# Obi1, ORC ubiquitin ligase 1 in Rattus norvegicus

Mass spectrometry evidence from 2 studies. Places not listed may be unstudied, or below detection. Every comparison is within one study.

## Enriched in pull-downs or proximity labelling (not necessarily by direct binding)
- anti-AKAP2 immunoprecipitations from primary rat cardiac fibroblasts; AKAP2 immunoprecipitation vs control IgG: quantified only in AKAP2 IP (n=3)

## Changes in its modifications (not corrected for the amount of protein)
- S210 phosphorylation (D3ZAB6): differentiated rat L6 myotubes; hyperosmotic stress vs untreated: 1.8× lower (n=3)
- S523 phosphorylation (D3ZAB6): differentiated rat L6 myotubes; thapsigargin vs untreated: 1.7× higher (n=4)
- S526 phosphorylation (D3ZAB6): differentiated rat L6 myotubes; thapsigargin vs untreated: 1.7× higher (n=4)
- S714 phosphorylation (D3ZAB6): differentiated rat L6 myotubes; DNP vs untreated: 4× lower (n=4)